Title: Small molecules in brown adipose tissue of sedentary adult male F344 rats (reversed-phase LC-MS, negative mode)

Brown fat from adult male Fischer 344 rats was profiled here; the animals were the sedentary control group of an eight-week progressive treadmill training programme and spent matched sessions on a treadmill that did not move. Brown adipose tissue generates heat by oxidising fatty acids in its abundant mitochondria. The powdered tissue was analysed by untargeted reversed-phase liquid chromatography–mass spectrometry in negative ion mode, which mainly captures acidic metabolites.

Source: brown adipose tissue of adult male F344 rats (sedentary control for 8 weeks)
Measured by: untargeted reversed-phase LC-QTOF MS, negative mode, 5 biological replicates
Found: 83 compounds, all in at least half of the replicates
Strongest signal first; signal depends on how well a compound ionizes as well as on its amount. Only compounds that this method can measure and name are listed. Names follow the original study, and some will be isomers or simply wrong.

AMP; FA 20:4; FA 18:1; FA 18:2; Taurine; FA 22:6; FA 22:4; FA 16:0; FA 18:0; FA 20:1; FA 20:3; FA 16:1; EPA; FA 20:2; FA 18:3; Taurocholic acid; Uric acid; FA 22:5; Lactic acid; FA 14:0; Phenylalanine; Succinic acid; Citric acid.
Tryptophan; Uridine; FA 16:0;O; FA 17:0; Tyrosine; Tauro-alpha-muricholic acid or Tauro-beta-muricholic acid; Tauromuricholic acid; Taurohyocholic acid; FA 22:3; Glutamic acid; FA 19:1; Glutamine; Sphingosine 1-phosphate; Malic acid; FA 15:0; FA 14:0;O; Glycohyocholic acid; Glycocholic acid; FA 20:0; 2-Hydroxybutyric acid; FA 14:1; Tauro-alpha-muricholic acid; Histidine.
Xanthosine; FA 12:0;O; FA 18:4; FA 12:0; FA 24:1; Hippuric acid; Aspartic acid; Serine; FA 14:2; Deoxycholic acid; alpha-Muricholic acid; 3-Hydroxybutyric acid; cis-Aconitic acid; Taurohyodeoxycholic acid; gamma-Glutamylisoleucine; gamma-Glutamylleucine; Hydroxyphenyllactic acid; Indoleacrylic acid; beta-Muricholic acid; Cholic acid; FA 10:0;O; Hyodeoxycholic acid; N-Acetylleucine.
Kynurenic acid; Glutaric acid; 4-Methyl-2-oxopentanoic acid; Chenodeoxycholic acid; Phenyllactic acid; Tauroursodeoxycholic acid; 3-Methyl-2-oxopentanoic acid; Glycoursodeoxycholic acid; Glycohyodeoxycholic acid; Suberic acid; FA 8:0;O; Hydroxyindoleacetic acid; Indolelactic acid; N-Acetylphenylalanine.

AMP and arachidonic acid give the strongest signals, followed by oleic and linoleic acids, taurine, and the polyunsaturated docosahexaenoic and adrenic (22:4) acids. Conjugated bile acids such as taurocholic acid are probably carried in with blood rather than made in the fat itself, and part of the free fatty acid signal may arise from lipolysis after collection.